**Danio rerio pgam1b Phosphoglycerate mutase [B8A4H6]**

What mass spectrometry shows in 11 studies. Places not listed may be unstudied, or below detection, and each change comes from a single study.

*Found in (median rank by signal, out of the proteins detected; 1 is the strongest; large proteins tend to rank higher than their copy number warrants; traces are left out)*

• telencephalon — no. 50 of 700 (1 study)
• medulla oblongata — no. 54 of 580 (1 study)
• tectum and habenula — no. 61 of 720 (1 study)
• eye — no. 180 of 1700 (2 studies, 100 to 260)
• PAC2 cells — no. 560 of 6400 (1 study)
• liver — no. 520 of 5200 (1 study)
• endothelial cells — no. 530 of 2000 (1 study)
• larval trunk — no. 1300 of 5700 (1 study)
• atrium — no. 1500 of 5300 (1 study)
• ventricle — no. 1500 of 5000 (1 study)
• embryo — no. 1400 of 3800 (1 study)
• sperm — no. 2000 of 4700 (1 study)

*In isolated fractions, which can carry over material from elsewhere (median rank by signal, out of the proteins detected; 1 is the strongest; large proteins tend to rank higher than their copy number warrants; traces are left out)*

• lens, nucleus — no. 150 of 1500 (1 study)
• lens, cortex — no. 160 of 1600 (1 study)
• retina photoreceptors, outer segments — no. 250 of 1000 (1 study)